Title: TAF9 SAGA complex/transcription factor TFIID complex subunit TAF9, Saccharomyces cerevisiae

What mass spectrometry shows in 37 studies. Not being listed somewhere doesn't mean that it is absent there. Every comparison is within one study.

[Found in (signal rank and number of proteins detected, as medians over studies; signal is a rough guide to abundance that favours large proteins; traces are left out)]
* cultured cells: #2000 of 3800 (31 studies, middle half 1400 to 2300)
* colonies: #1700 of 2500 (1 study)

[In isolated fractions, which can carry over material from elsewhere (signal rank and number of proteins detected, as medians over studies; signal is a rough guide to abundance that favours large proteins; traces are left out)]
* cultured cells, 24,000 g pellet: #690 of 3400 (1 study)
* cultured cells, 78,000 g pellet: #670 of 2800 (1 study)
* cultured cells, 12,000 g pellet: #840 of 3600 (1 study)
* cultured cells, chromatin: #1100 of 4300 (2 studies, 930 to 1200)
* cultured cells, mitochondria: #1000 of 4100 (1 study)
* cultured cells, nucleus: #960 of 3300 (1 study)
* cultured cells, 6,000 g pellet: #1200 of 4000 (1 study)

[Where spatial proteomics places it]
* nucleus: yeast cells

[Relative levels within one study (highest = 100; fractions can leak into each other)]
* fractions of cultured cells: 24,000 g pellet 100, 12,000 g pellet 88, 78,000 g pellet 83, 1,000 g pellet 75, down to cytosol 17

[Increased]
* nitrogen limitation (C/N 30) vs carbon limitation [Saccharomyces cerevisiae chemostat cultures at dilution rate 0.2 per hour]: 1.8× (n=2)
* nitrogen limitation (C/N 50) vs carbon limitation [Saccharomyces cerevisiae chemostat cultures at dilution rate 0.2 per hour]: 2.5× (n=2)
* nitrogen limitation (C/N 115) vs carbon limitation [Saccharomyces cerevisiae chemostat cultures at dilution rate 0.2 per hour]: 2.6× (n=2)

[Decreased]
* Zeocin vs untreated, in wild-type cells [chromatin fraction of alpha-factor G1-arrested Saccharomyces cerevisiae cells]: 3.1× (n=3)
* desiccated and rehydrated soluble fraction vs total lysate [clarified lysate of Saccharomyces cerevisiae BY4742 cells from log-phase culture]: 1.6× (n=3)

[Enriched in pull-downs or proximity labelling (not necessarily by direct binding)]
* Taf2-Flag pull-down vs untagged strain [anti-FLAG pull-downs from Saccharomyces cerevisiae cells]: quantified only in Taf2 wild type (n=3)
* Taf2ΔC1261-Flag pull-down vs untagged strain [anti-FLAG pull-downs from Saccharomyces cerevisiae cells]: quantified only in Taf2 truncated (n=3)
* Prp43-TAP pull-down vs untagged control pull-down [TAP pull-downs from Saccharomyces cerevisiae BY4741 cells grown in YPD]: quantified only in Prp43-TAP (n=4)
* DestniID-Odc1 proximity labeling vs empty-vector control [streptavidin pull-downs of desthiobiotin-labeled proteins from Saccharomyces cerevisiae cells]: quantified only in DestniID-Odc1 (n=3)